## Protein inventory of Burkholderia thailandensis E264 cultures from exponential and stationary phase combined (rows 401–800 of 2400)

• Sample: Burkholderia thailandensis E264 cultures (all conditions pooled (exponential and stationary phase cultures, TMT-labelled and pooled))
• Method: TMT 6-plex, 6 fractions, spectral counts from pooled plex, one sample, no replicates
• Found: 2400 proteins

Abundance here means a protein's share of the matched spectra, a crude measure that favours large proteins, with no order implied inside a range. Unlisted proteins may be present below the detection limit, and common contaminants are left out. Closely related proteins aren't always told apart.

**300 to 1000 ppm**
• accA-2 (Acetyl-coenzyme A carboxylase carboxyl transferase subunit alpha 2)
• aceF (Acetyltransferase component of pyruvate dehydrogenase complex)
• ackA (Acetate kinase)
• acpP (Acyl carrier protein)
• adc (Probable acetoacetate decarboxylase)
• alr-1 (Alanine racemase)
• anmK (Anhydro-N-acetylmuramic acid kinase)
• arcC (Carbamate kinase)
• argF-1 (Ornithine carbamoyltransferase)
• argJ (Arginine biosynthesis bifunctional protein ArgJ)
• aroA (3-phosphoshikimate 1-carboxyvinyltransferase)
• aroB (3-dehydroquinate synthase)
• asd (Aspartate-semialdehyde dehydrogenase)
• astB (N-succinylarginine dihydrolase)
• astD (N-succinylglutamate 5-semialdehyde dehydrogenase)
• atpC (ATP synthase epsilon chain)
• atpH (ATP synthase subunit delta)
• bamB (Outer membrane protein assembly factor BamB)
• betA (Oxygen-dependent choline dehydrogenase)
• BTH_I0007 (General secretion pathway protein D)
• BTH_I0016 (General secretion pathway protein L (GspL))
• BTH_I0041 (Site-specific DNA-methyltransferase (adenine-specific))
• BTH_I0116 (Bacteriophage phiC31 resistance protein pglZ, putative)
• BTH_I0150 (PPK2 domain-containing protein)
• BTH_I0171 (DUF484 domain-containing protein)
• BTH_I0178 (Oxidoreductase, aldo/keto reductase family)
• BTH_I0233 (Lytic murein transglycosylase, putative)
• BTH_I0328 (Pyruvate ferredoxin/flavodoxin oxidoreductase family protein)
• BTH_I0343 (Oxidoreductase, short chain dehydrogenase/reductase family)
• BTH_I0349 (Peptide ABC transporter, periplasmic peptide-binding protein)
• BTH_I0353 (Thiol:disulfide interchange protein)
• BTH_I0356 (DUF1840 domain-containing protein)
• BTH_I0358 (Homocysteine S-methyltransferase, putative)
• BTH_I0362 (Ureidoglycolase)
• BTH_I0381 (D-amino acid aminotransferase)
• BTH_I0393 (3-hydroxyacyl-CoA dehydrogenase)
• BTH_I0439 (Lipoprotein)
• BTH_I0454 (Cytochrome d ubiquinol oxidase, subunit I)
• BTH_I0506 (Carboxymuconolactone decarboxylase family protein)
• BTH_I0516 (Ribosomal natural product, two-chain TOMM family)
• BTH_I0590 (PhoH family protein)
• BTH_I0604 (Gamma-glutamyltransferase)
• BTH_I0605 (Ferritin)
• BTH_I0608 (Cytochrome c family protein)
• BTH_I0686 (S-(hydroxymethyl)glutathione dehydrogenase)
• BTH_I0719 (Thioredoxin)
• BTH_I0730 (Nucleotide-binding protein BTH_I0730)
• BTH_I0773 (NOL1/NOP2/sun family protein)
• BTH_I0788 (Branched-chain amino acid ABC transporter, ATP-binding protein)
• BTH_I0813 (Cys regulon transcriptional activator)
• BTH_I0818 (ATP-sulfurylase large subunit)
• BTH_I0833 (ATPase)
• BTH_I0858 (Iron-sulfur cluster carrier protein)
• BTH_I0893 (DNA-binding response regulator OmpR)
• BTH_I0897 (ABC transporter, ATP-binding protein)
• BTH_I0907 (Ecotin)
• BTH_I0951 (Aminotransferase family protein)
• BTH_I0958 (Spermidine synthase)
• BTH_I0961 (Glyoxalase family protein)
• BTH_I0972 (Transcriptional regulator, TetR family)
• BTH_I0975 (3-carboxymuconate cyclase)
• BTH_I1008 (Ribonuclease G)
• BTH_I1057 (Oxidoreductase, zinc-binding dehydrogenase family protein)
• BTH_I1065 (NADH dehydrogenase I, E subunit)
• BTH_I1072 (NADH dehydrogenase I, L subunit)
• BTH_I1095 (DUF2863 domain-containing protein)
• BTH_I1105 (Molybdopterin oxidoreductase)
• BTH_I1129 (AAA domain-containing protein)
• BTH_I1157 (Outer membrane lipoprotein)
• BTH_I1170 (Ribonuclease II)
• BTH_I1191 (Barstar family protein)
• BTH_I1218 (2-dehydro-3-deoxy-phosphogluconate aldolase)
• BTH_I1255 (Glutathione S-transferase)
• BTH_I1265 (THUMP domain protein)
• BTH_I1268 (Paraquat-inducible protein B)
• BTH_I1281 (Oxidative stress regulatory protein OxyR)
• BTH_I1296 (TldD protein)
• BTH_I1322 (Small-conductance mechanosensitive channel)
• BTH_I1327 (WcbC)
• BTH_I1328 (Methyltransferase, FkbM family domain protein)
• BTH_I1330 (Possible glycosyltransferase WbpX, putative)
• BTH_I1367 (Aminotransferase, class V superfamily, putative)
• BTH_I1387 (DUF883 domain-containing protein)
• BTH_I1439 (TnpC protein)
• BTH_I1477 (Putative glycosyl transferase)
• BTH_I1491 (3-deoxy-D-manno-oct-2-ulosonic acid (Kdo) hydroxylase)
• BTH_I1507 (L-isoaspartyl protein carboxyl methyltransferase)
• BTH_I1553 (Maltose ABC transporter, periplasmic maltose-binding protein)
• BTH_I1588 (Guanosine-3`,5`-bis(Diphosphate) 3`-pyrophosphohydrolase)
• BTH_I1617 (Glutamine amidotransferase, class I)
• BTH_I1620 (Pentachlorophenol 4-monooxygenase PcpB)
• BTH_I1642 (UDP-glucose 6-dehydrogenase)
• BTH_I1647 (Murein transglycosylase domain protein)
• BTH_I1672 (Dual-action ribosomal maturation protein DarP)
• BTH_I1711 (Peptidase, U7 family protein)
• BTH_I1721 (3-oxoacyl-[acyl-carrier-protein] synthase 2)
• BTH_I1726 (Periplasmic serine endoprotease DegP-like)
• BTH_I1799 (Methyl-accepting chemotaxis protein)
• BTH_I1801 (Cyclic nucleotide-binding domain protein)
• BTH_I1803 (Oxidoreductase, 2-nitropropane dioxygenase family)
• BTH_I1843 (Rhodanese-like domain protein)
• BTH_I1862 (DNA-binding response regulator, LuxR family)
• BTH_I1863 (Histidine kinase)
• BTH_I1869 (Transcriptional regulator, IclR family)
• BTH_I1870 (Cysteine-rich domain protein)
• BTH_I1932 (Nucleotidyltransferase-like domain-containing protein)
• BTH_I1938 (Peptidyl-prolyl cis-trans isomerase)
• BTH_I1939 (Peptidyl-prolyl cis-trans isomerase)
• BTH_I1959 (Methyltransf_25 domain-containing protein)
• BTH_I1960 (ATP-grasp domain-containing protein)
• BTH_I1999 (ATP-dependent RNA helicase RhlE)
• BTH_I2010 (ABC transporter, ATP-binding protein)
• BTH_I2011 (Glutathione peroxidase)
• BTH_I2017 (Aromatic aminotransferase, putative)
• BTH_I2048 (SPFH domain/band 7 family protein)
• BTH_I2081 (PspA/IM30 family superfamily)
• BTH_I2082 (DD-transpeptidase)
• BTH_I2094 (DNA-binding response regulator RisA)
• BTH_I2158 (Ankyrin repeat protein)
• BTH_I2184 (DUF47 domain-containing protein)
• BTH_I2193 (Aminotransferase, DegT/DnrJ/EryC1/StrS family)
• BTH_I2197 (Aminotransferase, classes I and II)
• BTH_I2198 (Homoserine dehydrogenase)
• BTH_I2218 (Thioredoxin)
• BTH_I2219 (DNA polymerase III, subunits gamma and tau, programmed)
• BTH_I2220 (Nucleoid-associated protein BTH_I2220)
• BTH_I2222 (CAIB/BAIF family protein)
• BTH_I2227 (DNA_pol_B_exo2 domain-containing protein)
• BTH_I2233 (HTH cro/C1-type domain-containing protein)
• BTH_I2236 (TPR_21 domain-containing protein)
• BTH_I2241 (Protein HflK)
• BTH_I2246 (Phosphoribosyl transferase domain protein)
• BTH_I2258 (Polyhydroxyalkanoate synthesis repressor PhaR)
• BTH_I2272 (Oxidoreductase, 2-nitropropane dioxygenase family)
• BTH_I2273 (Outer membrane protein, OmpW family)
• BTH_I2308 (Saccharopine dehydrogenase)
• BTH_I2333 (FAD binding domain protein)
• BTH_I2415 (TonB-dependent siderophore receptor)
• BTH_I2468 (UPF0229 protein BTH_I2468)
• BTH_I2512 (Amino acid ABC transporter, periplasmic amino acid-binding protein)
• BTH_I2567 (Pseudouridine synthase)
• BTH_I2568 (Segregation and condensation protein B)
• BTH_I2578 (Lipoprotein, putative)
• BTH_I2598 (Endoribonuclease L-PSP superfamily)
• BTH_I2599 (Hydrolase, alpha/beta fold family)
• BTH_I2601 (Putative flavoprotein reductase)
• BTH_I2608 (3-oxoadipate CoA-succinyl transferase alpha subunit)
• BTH_I2612 (Oxidoreductase, short-chain dehydrogenase/reductase family)
• BTH_I2621 (Oxidoreductase, FAD-binding)
• BTH_I2629 (Methyl-accepting chemotaxis protein)
• BTH_I2637 (LysM domain protein)
• BTH_I2638 (DNA-binding response regulator)
• BTH_I2655 (Alcohol dehydrogenase, iron-containing family protein)
• BTH_I2656 (UPF0145 protein BTH_I2656)
• BTH_I2677 (Fimbrial usher protein)
• BTH_I2698 (T6SS Phospholipase effector Tle1-like catalytic domain-containing protein)
• BTH_I2715 (Major facilitator family transporter)
• BTH_I2716 (Transcriptional regulator, LysR family, putative)
• BTH_I2720 (AAA_15 domain-containing protein)
• BTH_I2723 (Filamentous haemagglutinin)
• BTH_I2742 (Type I restriction-modification system specificity determinant XF2741)
• BTH_I2765 (Exopolyphosphatase)
• BTH_I2794 (Glutathione S-transferase domain protein)
• BTH_I2856 (Iron compound ABC transporter, periplasmic iron-compound-binding protein, putative)
• BTH_I2873 (Cytochrome c family protein)
• BTH_I2877 (Cytochrome c family protein)
• BTH_I2916 (PDZ domain protein)
• BTH_I2918 (Monooxygenase family protein)
• BTH_I2932 (Glutaredoxin)
• BTH_I2938 (Nitroreductase family protein)
• BTH_I2956 (OmpA domain protein)
• BTH_I2957 (ImpA-related N-terminal family)
• BTH_I2962 (Unnamed protein product Similar to Hcp protein)
• BTH_I2965 (Lipoprotein, putative)
• BTH_I2967 (Type VI secretion system baseplate subunit TssK)
• BTH_I2968 (OmpA family protein, putative)
• BTH_I3000 (Toluene tolerance, Ttg2 superfamily)
• BTH_I3004 (ABC transporter, ATP-binding protein)
• BTH_I3013 (Glutamate synthase, small subunit)
• BTH_I3015 (Y1_Tnp domain-containing protein)
• BTH_I3021 (Glycerol-3-phosphate ABC transporter, periplasmic glycerol-3-phosphate-binding protein)
• BTH_I3155 (H-NS histone family protein)
• BTH_I3158 (Amino acid ABC transporter, periplasmic amino acid-binding protein, putative)
• BTH_I3160 (Carboxymethylenebutenolidase)
• BTH_I3161 (6-aminohexanoate-cyclic-dimer hydrolase)
• BTH_I3180 (Methyl-accepting chemotaxis protein, putative)
• BTH_I3196 (Flagellin)
• BTH_I3204 (Lipoprotein, putative)
• BTH_I3205 (Lipoprotein)
• BTH_I3209 (Methyl-accepting chemotaxis protein, putative)
• BTH_I3226 (DUF3274 domain-containing protein)
• BTH_I3227 (DUF2875 domain-containing protein)
• BTH_I3247 (Aldehyde dehydrogenase family protein)
• BTH_I3250 (Acetolactate synthase, large subunit, putative)
• BTH_I3261 (Cytochrome c family protein)
• BTH_I3290 (Cadmium-translocating P-type ATPase)
• BTH_I3317 (Stage 0 sporulation protein J, putative)
• BTH_I3318 (Sporulation initiation inhibitor protein Soj)
• BTH_I3344 (Transcriptional regulator, MarR family)
• BTH_II0035 (Transcriptional regulator, Crp/Fnr family)
• BTH_II0075 (Excinuclease ABC, subunit A, form 2)
• BTH_II0086 (Putrescine-binding periplasmic protein)
• BTH_II0214 (ATP-dependent RNA helicase DbpA)
• BTH_II0439 (Type I antifreeze protein:HlyD family secretion protein)
• BTH_II0442 (Universal stress protein family)
• BTH_II0453 (Osmotically inducible protein Y domain protein)
• BTH_II0492 (HIT family protein)
• BTH_II0531 (DUF883 domain-containing protein)
• BTH_II0606 (NADH dehydrogenase)
• BTH_II0609 (Carboxymethylenebutenolidase)
• BTH_II0610 (Rhodanese domain protein)
• BTH_II0613 (Geranyltranstransferase)
• BTH_II0627 (Methyltranfer_dom domain-containing protein)
• BTH_II0656 (Uncharacterized protein)
• BTH_II0683 (Dihydrofolate synthase/folylpolyglutamate synthase)
• BTH_II0702 (Outer membrane porin OpcP)
• BTH_II0707 (Formate dehydrogenase, alpha subunit, selenocysteine-containing)
• BTH_II0768 (Twitching motility protein PilT, putative)
• BTH_II0811 (Serine protease, kumamolysin)
• BTH_II0891 (Transcriptional regulator, TetR family)
• BTH_II0898 (Piperideine-6-carboxylate dehydrogenase)
• BTH_II0950 (Biotin carboxylase)
• BTH_II1099 (HTH OST-type domain-containing protein)
• BTH_II1124 (Phospho-2-dehydro-3-deoxyheptonate aldolase)
• BTH_II1149 (DUF802 domain-containing protein)
• BTH_II1165 (Lipoprotein, putative)
• BTH_II1210 (Hypothetical exported protein)
• BTH_II1214 (Peptide synthetase, putative)
• BTH_II1215 (Uncharacterized protein)
• BTH_II1233 (Peptide synthetase, putative)
• BTH_II1238 (Polyketide synthase)
• BTH_II1320 (Putative DnaK-related protein (Molecular chaperone))
• BTH_II1339 (DUF4347 domain-containing protein)
• BTH_II1356 (Gp31)
• BTH_II1450 (Beta-lactamase)
• BTH_II1464 (Methyl-accepting chemotaxis protein)
• BTH_II1468 (Transcriptional regulator, MerR family)
• BTH_II1515 (CBS domain protein)
• BTH_II1537 (Phenylacetaldehyde dehydrogenase)
• BTH_II1541 (Oxidoreductase, aldo/keto reductase family)
• BTH_II1568 (Universal stress protein family domain protein)
• BTH_II1639 (Cytosine deaminase)
• BTH_II1640 (DNA-binding protein)
• BTH_II1670 (Polyketide biosynthesis protein)
• BTH_II1699 (Xenobiotic reductase A)
• BTH_II1720 (Outer membrane porin OpcP)
• BTH_II1759 (Peptidase, M20/M25/M40 family)
• BTH_II1802 (AMP-binding enzyme)
• BTH_II1903 (Coenzyme A transferase)
• BTH_II1926 (Alkyl hydroperoxide reductase C)
• BTH_II2090 (Syringomycin synthesis regulator SyrP, putative)
• BTH_II2095 (Diaminopimelate decarboxylase, putative)
• BTH_II2135 (Porin)
• BTH_II2145 (Penicillin-insensitive transglycosylase)
• BTH_II2165 (AsmA family protein)
• BTH_II2182 (DUF1842 domain-containing protein)
• BTH_II2188 (Citrate synthase)
• BTH_II2241 (Dihydroflavonol-4-reductase family protein)
• BTH_II2313 (Ribonucleoside-diphosphate reductase)
• BTH_II2324 (Penicillin-insensitive transglycosylase)
• BTH_II2367 (NADPH-dependent FMN reductase domain protein)
• BTH_II2371 (ParA family protein)
• BTH_II2372 (ParB family protein)
• carA (Carbamoyl-phosphate synthase small chain)
• clpP (ATP-dependent Clp protease proteolytic subunit)
• coaD (Phosphopantetheine adenylyltransferase)
• cobT (Nicotinate-nucleotide--dimethylbenzimidazole phosphoribosyltransferase)
• cpoB (Cell division coordinator CpoB)
• cysS (Cysteine--tRNA ligase)
• dapB (4-hydroxy-tetrahydrodipicolinate reductase)
• dapE (Succinyl-diaminopimelate desuccinylase)
• ddl (D-alanine--D-alanine ligase)
• deoC (2-deoxy-D-ribose 5-phosphate aldolase)
• deoxy (Putative cytidine deoxyribosyltransferase)
• dnaB (Replicative DNA helicase)
• dnaJ (Chaperone protein DnaJ)
• dxr (1-deoxy-D-xylulose 5-phosphate reductoisomerase)
• efp (Elongation factor P)
• era (GTPase Era)
• fahA (Fumarylacetoacetase)
• folD (Bifunctional protein FolD)
• folE (GTP cyclohydrolase 1)
• frr (Ribosome-recycling factor)
• ftsI (Peptidoglycan D,D-transpeptidase FtsI)
• ftsY (Signal recognition particle receptor FtsY)
• fumC (Fumarate hydratase class II)
• fur (Ferric uptake regulation protein)
• ggt (Glutathione hydrolase proenzyme)
• glmM (Phosphoglucosamine mutase)
• glmS-1 (Glutamine--fructose-6-phosphate aminotransferase [isomerizing])
• glnD (Bifunctional uridylyltransferase/uridylyl-removing enzyme)
• glnE (Bifunctional glutamine synthetase adenylyltransferase/adenylyl-removing enzyme)
• glyA1 (Serine hydroxymethyltransferase 1)
• gmd-1 (GDP-mannose 4,6-dehydratase)
• groES-1 (10 kDa chaperonin)
• grpE (Protein GrpE)
• gshA-2 (Glutamate--cysteine ligase)
• gshB (Glutathione synthetase)
• hemC (Porphobilinogen deaminase)
• hemE (Uroporphyrinogen decarboxylase)
• hemN-2 (Coproporphyrinogen-III oxidase)
• hflC (Protein HflC)
• hfq (RNA-binding protein Hfq)
• hisZ (ATP phosphoribosyltransferase regulatory subunit)
• hppD (4-hydroxyphenylpyruvate dioxygenase)
• hprK (HPr kinase/phosphorylase)
• hrpA (ATP-dependent helicase HrpA)
• hscA (Chaperone protein HscA homolog)
• htpX (Protease HtpX homolog)
• ilvA-1 (L-threonine dehydratase)
• ilvC-2 (Ketol-acid reductoisomerase)
• ilvN (Acetolactate synthase)
• ispH-1 (4-hydroxy-3-methylbut-2-enyl diphosphate reductase)
• kdpD (Histidine kinase)
• kdsA-2 (2-dehydro-3-deoxyphosphooctonate aldolase)
• kynU (Kynureninase)
• lepA (Elongation factor 4)
• leuA-2 (2-isopropylmalate synthase)
• leuC (3-isopropylmalate dehydratase large subunit)
• ligA (DNA ligase)
• lipA (Lipoyl synthase)
• lpxD (UDP-3-O-acylglucosamine N-acyltransferase)
• mfd (Transcription-repair-coupling factor)
• miaB (tRNA-2-methylthio-N(6)-dimethylallyladenosine synthase)
• minD (Cell division inhibitor MinD)
• mmsA-1 (Methylmalonate-semialdehyde dehydrogenase)
• mmsB (3-hydroxyisobutyrate dehydrogenase)
• mnmG (tRNA uridine 5-carboxymethylaminomethyl modification enzyme MnmG)
• mpl (UDP-N-acetylmuramate--L-alanyl-gamma-D-glutamyl-meso-2,6-diaminoheptandioate ligase)
• murA (UDP-N-acetylglucosamine 1-carboxyvinyltransferase)
• murD (UDP-N-acetylmuramoylalanine--D-glutamate ligase)
• murF (UDP-N-acetylmuramoyl-tripeptide--D-alanyl-D-alanine ligase)
• mutS (DNA mismatch repair protein MutS)
• nadB (L-aspartate oxidase)
• nuoC (NADH-quinone oxidoreductase subunit C)
• obg (GTPase Obg)
• paaB (Phenylacetate degradation probable enoyl-CoA hydratase paaB)
• paaG (Phenylacetate-CoA oxygenase, PaaG subunit)
• panB (3-methyl-2-oxobutanoate hydroxymethyltransferase)
• panC (Pantothenate synthetase)
• pckG (Phosphoenolpyruvate carboxykinase)
• pcnB (Poly(A) polymerase I)
• phhA (Phe-4-monooxygenase)
• phnW (2-aminoethylphosphonate--pyruvate transaminase)
• plsX (Phosphate acyltransferase)
• prfA (Peptide chain release factor 1)
• prfB (Peptide chain release factor 2)
• prmA (Ribosomal protein L11 methyltransferase)
• proA (Gamma-glutamyl phosphate reductase)
• proB (Glutamate 5-kinase)
• prpB (2-methylisocitrate lyase)
• psd (Phosphatidylserine decarboxylase proenzyme)
• pstB (Phosphate import ATP-binding protein PstB)
• purD (Phosphoribosylamine--glycine ligase)
• purU-1 (Formyltetrahydrofolate deformylase)
• pyk-1 (Pyruvate kinase)
• pyrB (Aspartate carbamoyltransferase catalytic subunit)
• pyrD (Dihydroorotate dehydrogenase (quinone))
• pyrE (Orotate phosphoribosyltransferase)
• pyrF (Orotidine 5'-phosphate decarboxylase)
• pyrH (Uridylate kinase)
• recB (RecBCD enzyme subunit RecB)
• recC (RecBCD enzyme subunit RecC)
• rfbA (Glucose-1-phosphate thymidylyltransferase)
• rfbB (dTDP-glucose 4,6-dehydratase)
• ribB (3,4-dihydroxy-2-butanone 4-phosphate synthase)
• ribD-1 (Riboflavin biosynthesis protein RibD)
• rimO (Ribosomal protein uS12 methylthiotransferase RimO)
• rlmD (23S rRNA (uracil(1939)-C(5))-methyltransferase RlmD)
• rmlD (dTDP-4-dehydrorhamnose reductase)
• rpiA (Ribose-5-phosphate isomerase A)
• rplK (Large ribosomal subunit protein uL11)
• rplM (Large ribosomal subunit protein uL13)
• rplP (Large ribosomal subunit protein uL16)
• rplR (Large ribosomal subunit protein uL18)
• rplT (Large ribosomal subunit protein bL20)
• rplY (Large ribosomal subunit protein bL25)
• rpmC (Large ribosomal subunit protein uL29)
• rpsI (Small ribosomal subunit protein uS9)
• rpsJ (Small ribosomal subunit protein uS10)
• rpsN (Small ribosomal subunit protein uS14)
• rpsO (Small ribosomal subunit protein uS15)
• rpsP (Small ribosomal subunit protein bS16)
• rpsR (Small ribosomal subunit protein bS18)
• rpsS (Small ribosomal subunit protein uS19)
• rpsT (Small ribosomal subunit protein bS20)
• sdaA-1 (L-serine dehydratase)
• secB (Protein-export protein SecB)
• secF (Protein-export membrane protein SecF)
• serC (Phosphoserine aminotransferase)
• speG (Spermidine n(1)-acetyltransferase)
• thiG (Thiazole synthase)
• trpE (Anthranilate synthase component 1)
• trpS (Tryptophan--tRNA ligase)
• ubiK (Ubiquinone biosynthesis accessory factor UbiK)
• upp (Uracil phosphoribosyltransferase)
• uup (ATP-binding protein Uup)
• yajC (Sec translocon accessory complex subunit YajC)
• zapD (Cell division protein ZapD)
• zwf (Glucose-6-phosphate 1-dehydrogenase)